# Protein abundance in whole cells of the yeast Scheffersomyces stipitis (1 to 573 of 4011)

Cultured Scheffersomyces (Pichia) stipitis cells were lysed, and the pooled lysate was digested and measured by label-free mass spectrometry. Known amounts of spiked-in human proteins served as a calibration for approximate absolute abundance. This xylose-fermenting yeast is generally considered Crabtree-negative, favouring respiration over fermentation when oxygen is available.

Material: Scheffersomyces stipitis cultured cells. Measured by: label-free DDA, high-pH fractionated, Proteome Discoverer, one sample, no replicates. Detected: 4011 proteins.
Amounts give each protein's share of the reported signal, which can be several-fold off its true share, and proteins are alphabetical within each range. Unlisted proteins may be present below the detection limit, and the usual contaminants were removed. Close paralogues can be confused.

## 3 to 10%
symbol	protein name
TEF1	Elongation factor 1-alpha

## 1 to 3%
gene	protein name
ATP1	ATP synthase subunit alpha
ENO1	Enolase I
HSP70.1	Heat shock protein of the HSP70 family (SSB1) (HSP75)
MET6	Methionine-synthesizing 5-methyltetrahydropteroyltriglutamate--homocysteine methyltransferase
TDH3	Glyceraldehyde-3-phosphate dehydrogenase

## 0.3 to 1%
symbol	description
ACO1	Aconitate hydratase, mitochondrial
ACT1	Actin
ADT1	ADP,ATP carrier protein
ATP2	ATP synthase subunit beta
EFT2	Elongation factor
ETF3	Translation elongation factor
FAS1	Fatty acid synthase subunit beta
FAS2	Fatty acid synthase subunit alpha
GDH3	Glutamate dehydrogenase
GND1	6-phosphogluconate dehydrogenase, decarboxylating
HSP90	Heat shock protein 90 homolog
HTB2	Histone H2B.2
ILV5	Ketol-acid reductoisomerase, mitochondrial
MDH1	Malate dehydrogenase
P01031ups	Complement C5 (C5a anaphylatoxin) (Chain 678-751)
P04040ups	Catalase (Chain 2-527)
PGK1	Phosphoglycerate kinase
PICST_69783	Large subunit ribosomal protein L12.e
PICST_71938	40S ribosomal protein S8
PICST_73480	Regulation of redox homeostasis
PICST_74639	Ribosomal protein L4/L1e
PICST_77059	Ribosomal protein S4
PICST_82366	KH type-2 domain-containing protein
PICST_82998	Ribosomal protein S17
PICST_85487	40S ribosomal protein
PICST_89215	Ribosomal protein
PMA1	Plasma membrane ATPase
POR1	Porin/voltage-dependent anion-selective channel protein
PYC1	Pyruvate carboxylase
RL27	60S ribosomal protein L27
RPL13	60S ribosomal protein L13
RPL17B	Ribosomal protein L17B
RPL20	60S ribosomal protein L20
RPL26A	Ribosomal protein L26A (L33A) (YL33)
RPL2A	60S large subunit ribosomal protein L2A
RPL3	60S large subunit ribosomal protein L3.e
RPL31B	60S large subunit ribosomal protein
RPL8A	60S ribosomal protein L7A
RPL8B	Ribosomal protein L8B (L4B) (Rp6) (YL5)
RPP0	60S acidic ribosomal protein P0
RPS0	Small ribosomal subunit protein uS2
RPS16	40S ribosomal protein S16
RPS188	Ribosomal protein S18B
RPS1B	Small ribosomal subunit protein eS1B
RPS20	Ribosomal protein S20
RPS4	40S ribosomal protein S4
RPS7A	40S ribosomal protein S7
RS6	40S ribosomal protein S6
RSP14	40S ribosomal protein S14-B (RP59B)
SAH1	Adenosylhomocysteinase
SAM2	S-adenosylmethionine synthase
SHM2	Serine hydroxymethyltransferase
SSA2.1	Heat shock protein 70, Hsp70 family (SSA2)
SSC1.2	Mitochondrial heat shock protein of the HSP70 family upregulated 15 fold under aerobic conditions
TAL1	Transaldolase
TIF1	ATP-dependent RNA helicase eIF4A
TKT	Transketolase
URA2	Multifunctional pyrimidine biosynthesis protein (PYR1)

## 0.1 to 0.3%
gene	protein
ACC1	Acetyl-coenzyme-A carboxylase
ACS2	Acetyl-coenzyme A synthetase
ADE3	Tetrahydrofolate synthase
ADH1	Alcohol dehydrogenase 1
ADK1	Adenylate kinase
ADO1	Adenosine kinase
ALA1	Alanine--tRNA ligase
ARG1	Argininosuccinate synthetase
ASC1	WD repeat protein
ASN1	Asparagine synthetase
ATP4	ATP synthase F0 sector subunit 4
BFR1	Multicopy suppressor of BFA (Brefeldin A)-induced lethality ER-Golgi vesicle-tethering protein p115 implicated in secretion and nuclear segregation
BMH1	Multifunctional chaperone (14-3-3 family) Posttranslational modification, protein turnover
CIT1	Citrate synthase
COR1	Ubiquinol-cytochrome c reductase core subunit 1
CPA2	Multifunctional pyrimidine synthesis protein CAD (Includes carbamoyl-phophate synthetase, aspartate transcarbamylase, and glutamine amidotransferase)
CRP1	Regulation of G-protein function
DBP2	ATP-dependent RNA helicase DBP2
EFB1	Elongation factor 1 beta/delta chain
FBA1	Fructose-bisphosphate aldolase
GLT1	Glutamate synthase
GPM1.1	Phosphoglycerate mutase
GUA1	GMP synthase
IDH1	Isocitrate dehydrogenase
IDH2	Isocitrate dehydrogenase
IDP1	Isocitrate dehydrogenase
IF5A	Eukaryotic translation initiation factor 5A
IPP1	Inorganic pyrophosphatase (Pyrophosphate phospho-hydrolase) (PPase)
KAR2	DnaK/HSP70/ BiP family ATPase and chaperone
KRS1	Lysine--tRNA ligase
LAT1	Acetyltransferase component of pyruvate dehydrogenase complex
LEU1	3-isopropylmalate dehydratase
LPD1	Dihydrolipoyl dehydrogenase
LSC2	Succinate--CoA ligase
LYS12	Homo-isocitrate dehydrogenase
LYS22	Homocitrate synthase
MET3	Sulfate adenylyltransferase
MIR1	Mitochondrial phosphate transport protein
MPG1	Mannose-1-phosphate guanyltransferase (ATP-mannose-1-phosphate guanylyltransferase) (GDP-mannose pyrophosphorylase) (CASRB1)
NUO78	NADH dehydrogenase (Ubiquinone) 78K chain, 5-prime end
P00167ups	Cytochrome b5 (Chain 1-134, N-terminal His tag)
P02144ups	Myoglobin (Chain 2-154)
P15559ups	NAD(P)H dehydrogenase [quinone] 1 (Chain 2-274)
P62937ups	Peptidyl-prolyl cis-trans isomerase A (Chain 1-165, N terminal His tag)- Homo sapiens (Human)
P62988ups	Ubiquitin (Chain 1-76, N-terminal His tag)
P63165ups	Small ubiquitin-related modifier 1 (Chain 1-97, N-terminal GST tag)
PAB1	Polyadenylate-binding protein, cytoplasmic and nuclear
PDA1	Pyruvate dehydrogenase E1 component subunit alpha
PDB1	Pyruvate dehydrogenase E1 component subunit beta
PDC1	Pyruvate decarboxylase
PGI1	Glucose-6-phosphate isomerase
PICST_28975	Purine motif triplex-binding protein
PICST_31565	Ribosomal protein S10A
PICST_36611	Ribosomal protein
PICST_41276	Ribosomal protein L38
PICST_47482	Ribosomal_S13_N domain-containing protein
PICST_60417	40S ribosomal protein S25
PICST_61259	60S ribosomal protein L25
PICST_61679	Histone H4
PICST_66616	Ribosomal protein S15
PICST_67316	Ribosomal protein L21
PICST_67817	DnaJ homolog 1, mitochondrial
PICST_69792	Ribosomal protein L14B
PICST_72706	60S ribosomal protein L11
PICST_76097	Ribosomal protein L5
PICST_77026	Thioredoxin domain-containing protein
PICST_77124	Uncharacterized protein
PICST_78426	Ribosomal_S7 domain-containing protein
PICST_78660	ATP-grasp domain-containing protein
PICST_83982	60S ribosomal protein L32
PICST_84089	Sphingolipid long chain base-responsive protein PIL1
PICST_85470	Large ribosomal subunit protein uL6 alpha-beta domain-containing protein
PICST_85665	Ribosomal protein L18A
PICST_86681	Ribosomal protein L19
PICST_87511	Peptidyl-prolyl cis-trans isomerase
PICST_88185	Large ribosomal subunit protein eL24-related N-terminal domain-containing protein
PICST_89371	Ribosomal protein L14b/L23e
PICST_90190	Mitochondrial groEL-type heat shock protein
PICST_91009	40S ribosomal protein S12
PUR92	Bifunctional purine biosynthesis protein ADE17
PYK1	Pyruvate kinase
RPA1	60S acidic ribosomal protein P1-A
RPL10	Ribosomal protein L10
RPL15A	Ribosomal protein L15
RPL16B	60S large subunit ribosomal protein
RPL28	Large subunit ribosomal protein L27Ae (RPL28)
RPL34	Ribosomal protein L34
RPL7B	60S large subunit ribosomal protein
RPS17B	40S ribosomal protein S17.e.B
RPS1A	Small ribosomal subunit protein eS1A
RPS2	40S ribosomal protein S2 (S4) (YS5) (RP12) (Omnipotent suppressor protein SUP44)
RPS21	40S ribosomal protein S21
RPS22	40S ribosomal protein S22
RPS24	40S ribosomal protein S24
RPS29A	RPS29A ribosomal protein S29A (S36A) (YS29)
RS27B	40S ribosomal protein S27
RSP27	Ubiquitin/40S ribosomal protein S27a fusion
RVB2	RuvB-like helicase
SCP160	Vigilin
SDH1	Succinate dehydrogenase [ubiquinone] flavoprotein subunit, mitochondrial
SER3	D-3-phosphoglycerate dehydrogenase
SSA2.2	Heat shock protein 70
SSE1	Heat shock protein of HSP70 family
SSZ1	Regulator protein
TCT1	Translationally controlled tumor protein homolog (TCTP)
TDH1	Glyceraldehyde-3-phosphate dehydrogenase
TDH2	Glyceraldehyde-3-phosphate dehydrogenase
TEF4	Translation elongation factor eEF1 gamma
TPI1	Triosephosphate isomerase
TSA1	Peroxiredoxin TSA1
YNK1	Nucleoside diphosphate kinase
YWP1	Fasciclin and related adhesion glycoproteins

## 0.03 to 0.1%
gene	protein
AAT1	Aspartate aminotransferase
ACH1	Acetyl-CoA hydrolase (Acetyl-CoA deacylase) (Acetyl-CoA acylase)
ACO2	Aconitate hydratase, mitochondrial
ACS1	Acetyl-coenzyme A synthetase
ADE13	Adenylosuccinate lyase
ADE2	Phosphoribosylaminoimidazole carboxylase
ADE4	Amidophosphoribosyltransferase
ADE6	5'-phosphoribosylformyl glycinamidine synthetase
ADH2	Alcohol dehydrogenase 2
ARC1	G4 quadruplex nucleic acid binding protein
ARG4	Argininosuccinate lyase
ARO1	Pentafunctional AROM polypeptide
ARO4	Phospho-2-dehydro-3-deoxyheptonate aldolase
AROC	Chorismate synthase
ATP20	Protein associated with mitochondrial ATP Synthase essential for dimeric state of ATP synthase
ATP3	ATP synthase subunit gamma
ATP5	F1F0-ATPase subunit
ATP7	ATP synthase subunit d, mitochondrial
BAT2	Branched-chain-amino-acid aminotransferase
CAT1	Catalase
CCT5	T-complex protein 1, epsilon subunit
CCT8	Component of chaperonin-containing T-complex
CDB4	Curved DNA-binding protein (42 kDa protein)
CDC48	Cell division control protein 48
CDC60	Cytosolic leucyl tRNA synthetase
CHO2	Phosphatidylethanolamine N-methyltransferase
CLU1	Clustered mitochondria protein homolog
COX12	Cytochrome c oxidase subunit
COX13	Cytochrome c oxidase subunit VIa
COX4	Cytochrome c oxidase polypeptide IV, mitochondrial
COX5a	Cytochrome-c oxidase subunit Va
COX6	Subunit VI of cytochrome c oxidase
CPA1	Multifunctional pyrimidine synthesis protein CAD (Includes carbamoyl-phosphate synthetase, aspartate transcarbamylase, and glutamine amidotransferase)
CYC1	Cytochrome c
CYK2	Cysteine synthase (O-acetylserine sulfhydrylase) (O-acetylserine (Thiol)-lyase) (CSase)
CYS4	Cystathionine beta-synthase
CYT1	Cytochrome c1
DED1	ATP-dependent RNA helicase DED1
DPS1	Aspartyl-tRNA synthetase
ECM17.1	Sulfite reductase
ECM17.2	Sulfite reductase
ECM33	3-prime end of ExtraCellular Mutant protein
EGD1	Nascent polypeptide-associated complex subunit beta
EGD2	Nascent polypeptide-associated complex subunit alpha
ERF2	Elongation release factor
ERG10	Acetyl-CoA acetyltransferase
FAA4	Long-chain fatty acid--CoA ligase and synthetase 4
FAL1	ATP-dependent RNA helicase FAL1
FRE7	Ferric reductase transmembrane component 7 (Ferric-chelate reductase 7)
FRS2	Phenylalanyl-tRNA synthetase, beta subunit, cytoplasmic
FUM2	Fumarase converts fumaric acid to L-malic acid in the TCA cycle
GCN1	GCN1 translational activator of GCN4
GCV1	Aminomethyltransferase
GCV2	Glycine cleavage system P protein
GFA1	Glucoseamine-6-phosphate synthase
GLC3	Alpha-1,4-glucan branching enzyme
GLK1	Phosphotransferase
GLN1	Glutamine synthetase
GPH1	Alpha-1,4 glucan phosphorylase
GRS1	Cyl-tRNA synthase
GSL2	1,3-beta-D-glucan synthase subunit (BGS3) (GSC2)
GSY1	Glycogen [starch] synthase
HHT1	Histone H3.1/H3.2
HIS1	ATP phosphoribosyltransferase (ATP-PRTase) (ATP-PRT)
HIS2	Histidine biosynthesis trifunctional protein
HNT1	Protein kinase C inhibitor-I, histidine triad nucleotide-binding protein-like protein
HOM2	Threonine and methionine pathway
HOM6	Homoserine dehydrogenase
HTA2	Histone H2A.1
HTZ1	Histone H2A.Z
ILS1	Isoleucyl-tRNA synthetase
ILV2	Acetolactate synthase
ILV3	Dihydroxyacid dehydratase
KAP1	Adenylyl-sulfate kinase
KAP123	Ran binding protein
KGD1	Alpha-ketoglutarate dehydrogenase
KGD2	2-oxoglutarate dehydrogenase complex E2 component
KRE30	ABC transporter
LEU2	3-isopropylmalate dehydrogenase
LEU6	Alpha-isopropylmalate synthase/homocitrate synthase (LEU4)
LSC1	Succinate--CoA ligase
LSP1	Long chain base Stimulates Phosphorylation
LYS1	Saccharopine dehydrogenase
LYS2	L-aminoadipate-semialdehyde dehydrogenase, large subunit
LYS21	Homocitrate synthase
LYS4	Homoaconitase, mitochondrial
LYS9	Seventh step in lysine biosynthesis pathway
MAG1	3-methyladenine DNA glycosylase
MCR1	NADH-cytochrome b5 reductase 2
MDHM	Malate dehydrogenase
MES1	Methionyl tRNA synthetase
MIS1	Mitochondrial C1-tetrahydrofolate synthase
NCP1	NADPH--cytochrome P450 reductase
NDE1	NADH dehydrogenase
NHP6	Nonhistone chromosomal protein 6A
NIP1	Eukaryotic translation initiation factor 3 subunit C
NOP1	U3 snoRNP protein
NOP58	Nucleolar protein 58
NOP9	Nucleolar protein 9
NSR1	Nuclear localization sequence binding protein
NUE1	NADH dehydrogenase (Ubiquinone) 1 alpha subcomplex 9
P06732ups	Creatine kinase M-type (Chain 1-381)
P12081ups	Histidyl-tRNA synthetase, cytoplasmic (Chain 1-509, C terminal His tag)
P16083ups	Ribosyldihydronicotinamide dehydrogenase [quinone] (Chain 2-231)
PFK1	ATP-dependent 6-phosphofructokinase
PGM2	Phosphoglucomutase
PICST_30944	Ribosomal_L7Ae domain-containing protein
PICST_31162	O-acetylhomoserine sulfhydrylase
PICST_34483	Large ribosomal subunit protein uL3m
PICST_43155	60S ribosomal protein L36
PICST_44010	Reticulon-like protein
PICST_45928	VHS domain-containing protein
PICST_47431	Copper transport protein
PICST_54238	MMS19 nucleotide excision repair protein
PICST_55623	N-acetyl-gamma-glutamyl-phosphate reductase and acetylglutamate kinase
PICST_57750	SOR_SNZ domain-containing protein
PICST_59713	40S ribosomal protein S28
PICST_60156	60S ribosomal protein L43
PICST_62979	ADP-ribosylation factor
PICST_63418	STI1 domain-containing protein
PICST_63551	Transcriptional repressor TUP1
PICST_65493	Tropomyosin
PICST_65804	Inosine-5'-monophosphate dehydrogenase
PICST_67503	RRM domain-containing protein
PICST_67512	Probable viral-related protein
PICST_67718	Uncharacterized protein
PICST_69049	HTH cro/C1-type domain-containing protein
PICST_69865	UBA_e1_C domain-containing protein
PICST_71307	Yeast pho88
PICST_71370	Ribosomal L22e protein
PICST_71674	Methylenetetrahydrofolate reductase
PICST_72214	Clathrin heavy chain
PICST_72556	W2 domain-containing protein
PICST_74602	J domain-containing protein
PICST_77171	Staphylococcal nuclease domain-containing protein 1
PICST_77338	Coatomer subunit beta'
PICST_78835	FK506-binding protein
PICST_79956	ADP-ribosylation factor
PICST_80641	Actin binding protein
PICST_80971	Sterol 24-C-methyltransferase
PICST_81386	Chaperonin TCP-1
PICST_82202	General translation factor eIF2
PICST_83020	3-hydroxy-3-methylglutaryl coenzyme A synthase
PICST_83457	Sulfite reductase
PICST_83602	60S ribosomal protein L33-A
PICST_83918	eIF2 is a heterotrimeric GTP-binding protein SUI2 encodes the alpha subunit SUI3 encodes the beta subunit
PICST_84007	RRM domain-containing protein
PICST_84260	GTP-binding nuclear protein
PICST_84352	Spermidine synthase
PICST_85255	T-complex protein 1 subunit eta
PICST_85387	Adenylosuccinate synthetase
PICST_85685	60S ribosomal protein L35
PICST_86159	10 kDa heat shock protein, mitochondrial
PICST_86171	Protein HGH1 homolog
PICST_87256	40S ribosomal protein S28
PICST_87280	Coatomer subunit alpha
PICST_88066	T-complex protein 1 subunit gamma
PICST_88514	protein disulfide-isomerase
PICST_88728	Uncharacterized protein
PICST_89309	CCT-beta
PICST_90997	Aldedh domain-containing protein
PICST_91200	Coatomer subunit beta
PMM1	Phosphomannomutase
POL30	Proliferating cell nuclear antigen
PRT1	Eukaryotic translation initiation factor 3 subunit B
RGT2	Glucose transporter/sensor
RHO1	GTP-binding protein, rho subfamily
RNR1.2	Ribonucleoside-diphosphate reductase
RPA190	DNA-directed RNA polymerase subunit
RPG1	Eukaryotic translation initiation factor 3 subunit A
RPL12B	60S ribosomal protein L7/L12
RPO21	DNA-directed RNA polymerase subunit
RPS26A	40S ribosomal protein S26
RPS27	40S ribosomal protein S27
RRP5	Part of small ribosomal subunit (SSU) processosome (Contains U3 snoRNA)
SAR1	Small COPII coat GTPase SAR1
SDH2	Succinate dehydrogenase [ubiquinone] iron-sulfur subunit, mitochondrial
SEC21	Coatomer subunit gamma
SEC31	Protein transport protein SEC31
SES1	Seryl-tRNA synthetase, cytoplasmic (Serine--tRNA ligase) (SerRS)
SHM1	Serine hydroxymethyltransferase
SIK1	Nucleolar protein involved in pre-rRNA processing
SPT16	Global regulator of transcription
SRP68	Signal recognition particle subunit SRP68
SYE1	Glutamine-tRNA ligase
SYF2	Henylalanyl-tRNA synthetase beta chain (Phenylalanine--tRNA ligase beta chain) (PheRS)
SYN3	Asparaginyl-tRNA synthetase, cytoplasmic (Asparagine--tRNA ligase) (AsnRS)
SYR1	Arginyl-tRNA synthetase
SYWC	Cytoplasmic tryptophanyl-tRNA synthetase
TFP1	Vacuolar H+-ATPase V1 sector, subunit A
THR4	Threonine synthase
THS1	Threonyl-tRNA synthetase
TIF34	Eukaryotic translation initiation factor 3 subunit I
TIF4631	mRNA cap binding protein eIF 4F
TOM70	Mitochondrial outer membrane specialized import receptor
TRP2	Anthranilate synthase component
TRP5	Tryptophan synthase
TRX1	Thioredoxin
TUF1	Elongation factor Tu
TYS1	Tyrosine--tRNA ligase
UCR7	Cytochrome b-c1 complex subunit 7
UCRI	Cytochrome b-c1 complex subunit Rieske, mitochondrial
UGP1	UTP--glucose-1-phosphate uridylyltransferase
UQC2	Ubiquinol-cytochrome-c reductase complex core protein 2, mitochondrial
VAS1	Valyl-tRNA synthetase
VMA2	Vacuolar proton pump subunit B
VMA4	Vacuolar ATP synthase subunit E (V-ATPase E subunit) (Vacuolar proton pump E subunit)
XYL1	NAD(P)H-dependent D-xylose reductase
YBN5	Obg-like ATPase 1
YDJ1	Yeast dnaJ homolog (Nuclear envelope protein) heat shock protein
YHI0	Proline-tRNA ligase
ZWF1	Glucose-6-phosphate 1-dehydrogenase

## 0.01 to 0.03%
gene	description
AAP1	Aminopeptidase
AAT2	Aspartate aminotransferase
ACP1	Acyl carrier protein
AIM9	Altered inheritance of mitochondria protein 9, mitochondrial
APE2.2	Aminopeptidase
APT1	Adenine phosphoribosyltransferase
AQY1	Aquaporin
ARG8	Acetylornithine aminotransferase
ARO3	Phospho-2-dehydro-3-deoxyheptonate aldolase
ARO8	Aromatic amino acid aminotransferase
ATP16	ATP synthase delta subunit
CBF1	Centromere-binding kinetochore protein
CCT4	T-complex protein 1 subunit delta
CCT6	Cytoplasmic chaperonin of the Cct ring complex
CDC10	Septin
CMC1	Mitochondrial aspartate/glutamate carrier protein Aralar/Citrin (Contains EF-hand Ca2+-binding domains)
CMD1	Calmodulin
COX7	Cytochrome c oxidase polypeptide VII
CPGL	Glutamate carboxypeptidase-like protein
CTP1	Citrate transport protein
CTR3	Copper Transporter integral membrane protein that functions in high affinity copper transport
CYR1	Cysteinyl-tRNA synthetase
CYS3	Cystathionine gamma-lyase
DBP5	ATP-dependent RNA helicase DBP5
DEF1	RNA polymerase II Degradation Factor 1
DHH1	ATP-dependent RNA helicase DHH1
DLD2	Mitochondrial D-lactate dehydrogenase
DPM1	Dolichol-phosphate mannosyltransferase subunit 1
DUT1	Deoxyuridine 5'-triphosphate nucleotidohydrolase (dUTPase) (dUTP pyrophosphatase)
eIF31	Eukaryotic translation initiation factor 3 subunit J
EMP24	Protein carrier activity
ERG20	Arnesyl diphosphate synthetase (FPP synthetase)
FDH1	S-(hydroxymethyl)glutathione dehydrogenase
FPR1	Peptidylprolyl isomerase
GCS1	Zn finger-containing GTPase-Activating Protein for ARF
GCV3	Glycine cleavage system H protein
GDA1	Golgi guanosine diphosphatase
GLC7	Serine/threonine-protein phosphatase
GLN4	Glutaminyl-tRNA synthetase
GLO3	GTP-ase activating protein for Arf
GLR1	Glutathione reductase
GUK1	Guanylate kinase (GUK1)
GUT2	Glycerol-3-phosphate dehydrogenase
GVP36	Golgi vesicle protein
HET1	Protein involved in nonallelic heterokaryon incompatibility
HGT2	High-affinity Glucose Transporter (Putative)
HIS5	Histidinol-phosphate aminotransferase
HIS7	Imidazole glycerol phosphate synthase hisHF
HMO1	High mobility group-like protein
HMO2	HMG box-containing protein
HOM3	Aspartokinase
HTS1	Histidine tRNA synthetase
HXK1	Phosphotransferase
ILV1	Threonine dehydratase
ILV6	Acetolactate synthase regulatory subunit
KTR1	Alpha-1,2-mannosyltransferase
LEU4	2-isopropylmalate synthase (Alpha-isopropylmalate synthase) (Alpha-IPM synthetase)
MAL8	Alpha-glucosidase maltase
MEF1	Elongation factor G, mitochondrial
MEF2	Ribosome-releasing factor 2, mitochondrial
MIC60	MICOS complex subunit MIC60
MRP51	Mitochondrial ribosome small subunit component
MRP7	Mitochondrial large ribosomal subunit
MYO2	Myosin-2 (Class V unconventional myosin MYO2) (Type V myosin heavy chain MYO2) (Myosin V MYO2)
NCE3	Carbonic anhydrase
NUC1	NADH-ubiquinone oxidoreductase 49 kDa subunit, mitochondrial
NUO10	NADH dehydrogenase (Ubiquinone) 1 alpha
NUO13	NADH-ubiquinone oxidoreductase
NUO21.1	NADH-ubiquinone oxidoreductase
NUO21.3	NADH-ubiquinone oxidoreductase subunit
NUO24	Subunit NUHM of NADH:Ubiquinone Oxidoreductase
NUO30	NADH-ubiquinone oxidoreductase 30.4 kDa subunit, mitochondrial
NUO51	NADH dehydrogenase [ubiquinone] flavoprotein 1, mitochondrial
ODD1	Oleate delta-12 desaturase
PAT1	Topoisomerase II-associated protein
PDX1	Pyruvate dehydrogenase complex protein X
PET123	Mitochondrial ribosomal protein of small subunit
PFK2	ATP-dependent 6-phosphofructokinase
PICST_23499	Peptidylprolyl isomerase
PICST_30461	EF-hand domain-containing protein
PICST_30883	Uncharacterized protein
PICST_32903	Uncharacterized protein
PICST_33495	Mitochondrial 15S rRNA processing factor CCM1
PICST_35594	Nucleosome assembly protein
PICST_36967	NMT1 domain-containing protein
PICST_37206	tRNA:m5C methyltransferase
PICST_39616	RRM domain-containing protein
PICST_40058	GTP-binding protein RHO1
PICST_40548	Histone acetyltransferase GCN5
PICST_40652	Mitochondrial import inner membrane translocase subunit TIM44
PICST_41824	Prohibitin
PICST_43180	Metal-dependent protein hydrolase
PICST_45972	t-SNARE coiled-coil homology domain-containing protein
PICST_53138	Ribonucloprotein
PICST_55837	Polyadenylated RNA-binding protein
PICST_56381	Ubiquitin-like domain-containing protein
PICST_56388	Aha1_N domain-containing protein
PICST_56763	Mitochondrial import inner membrane translocase subunit Tim21
PICST_61736	Phosphatase
PICST_62462	Alpha-1,2 mannosyltransferase
PICST_63979	40S ribosomal protein S30
PICST_64118	Protein transport protein Sec61 subunit beta
PICST_65037	26S proteasome regulatory subunit RPN1
PICST_65576	NAD(P)-binding protein
PICST_65774	Importin N-terminal domain-containing protein
PICST_66462	Transmembrane 9 superfamily member
PICST_67434	Histone H1/H5
PICST_67675	RNA pol III initiation factor TFIIIC subunit
PICST_67997	RNase III domain-containing protein
PICST_68134	Uncharacterized protein
PICST_68166	Nucleolar complex-associated protein 3
PICST_69023	DLH domain-containing protein
PICST_69625	ATP-dependent bile acid permease
PICST_69919	DUF221-domain-containing protein
PICST_70551	Transcription elongation factor SPT5
PICST_71226	Mitochondrial ribosomal protein S5
PICST_72792	MPN domain-containing protein
PICST_73033	Uncharacterized protein
PICST_73563	Uncharacterized protein
PICST_73603	Vacuolar protein sorting-associated protein 1
PICST_73792	Tetrahydrofolate dehydrogenase/cyclohydrolase
PICST_73864	ADF-H domain-containing protein
PICST_75104	Mitochondrial outer membrane protein OM14 C-terminal domain-containing protein
PICST_75790	Nucleolar GTP-binding protein 1
PICST_76093	Mitochondrial 2-oxodicarboxylate carrier 1
PICST_77557	PCI domain-containing protein
PICST_78379	Uncharacterized protein
PICST_78927	HTH La-type RNA-binding domain-containing protein
PICST_80857	Electron transfer flavo protein beta subunit
PICST_81203	Cyclopropane-fatty-acyl-phospholipid synthase
PICST_81210	Eukaryotic translation initiation factor 4E
PICST_81261	RNA annealing protein
PICST_81269	RNI-like protein
PICST_81536	Eisosome protein 1
PICST_81735	GTP-binding protein
PICST_82902	PCI domain-containing protein
PICST_84419	Cell division control protein 3
PICST_84971	Transcription elongation factor Spt6
PICST_85048	Structural constituent of cytoskeleton
PICST_85172	Uncharacterized protein
PICST_85379	Clp R domain-containing protein
PICST_85645	Adenylyl cyclase-associated protein
PICST_87371	Proteasome endopeptidase complex
PICST_87868	Small subunit ribosomal protein RS23
PICST_88952	Deoxyhypusine synthase
PICST_90035	Coatomer subunit delta
PICST_90212	Ribosome assembly factor mrt4
PICST_90238	Dolichyl-phosphate-mannose--protein mannosyltransferase 1
PICST_90752	Diphosphomevalonate decarboxylase
PMI1	Mannose-6-phosphate isomerase
PPS2	Phosphatidyl synthase
PSE1	Karyopherin Functions in nuclear transport of proteins
PUR7	Phosphoribosylaminoimidazole-succinocarboxamide synthase (SAICAR synthetase)
RBV1	RuvB-like helicase
RIM1	Putative telomere binding protein
RKI1	Ribose-5-phosphate isomerase
RPA135	DNA-directed RNA polymerase subunit beta
RPB140	DNA-directed RNA polymerase subunit beta
RPL42A	60S ribosomal protein L44
RPT1	Protease subunit component
RPT6	Protease regulatory subunit 8 homolog (SUG1 protein) (CIM3 protein) (TAT-binding protein TBY1)
SCW4	Glycoside hydrolase, family 17
SEC24	Protein transport protein SEC24
SER1	Phosphoserine aminotransferase
SIS1	Molecular chaperone (DnaJ superfamily)
SNF2	Component of SWI/SNF global transcription activator complex
SOD3.1	Superoxide dismutase
SOL2	6-phosphogluconolactonase-like protein
SPF1	Cation-transporting ATPase
SRP54	Signal recognition particle 54 kDa protein
SUB2	ATP-dependent RNA helicase SUB2
SUI3	eIF2
SUP45	Transcriptional release factor (ERF1)
SYP1	Suppressor of Yeast Profilin deletion
TIF11	Translation initiation factor eIF1A
TIF35	Eukaryotic translation initiation factor 3 subunit G
TIM50	Mitochondrial import inner membrane translocase subunit TIM50
TOM40	Translocase of outer mitochondrial membrane
TRP6	Anthranilate synthase component II
TUB1	Tubulin alpha chain
TUB2	Tubulin beta chain
URA7	CTP synthase
XYL2	D-xylulose reductase
YHM1	High copy suppressor of abf2
YPT1	GTP-binding protein of the rab family

Mitochondrial respiratory proteins rank high alongside glycolytic enzymes and the translation machinery. Examples are the ATP synthase alpha and beta subunits, the ADP/ATP carrier, mitochondrial aconitase and malate dehydrogenase. Many entries carry only locus-tag or domain-based names because this species' proteome is less thoroughly annotated.